# SAUSA300_0681, Uncharacterized protein in Staphylococcus aureus

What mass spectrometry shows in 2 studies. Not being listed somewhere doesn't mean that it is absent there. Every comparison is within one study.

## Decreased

6 µM L15 (5 h) vs DMSO, in Staphylococcus aureus USA300 Lac (JE2) cells: 1.5x (n=4)
6 h vs 3 h of growth, in secreted proteins from Staphylococcus aureus USA300 LAC cultures grown in TSB: 2x (n=4)
16 h vs 3 h of growth, in secreted proteins from Staphylococcus aureus USA300 LAC cultures grown in TSB: 16x (n=4)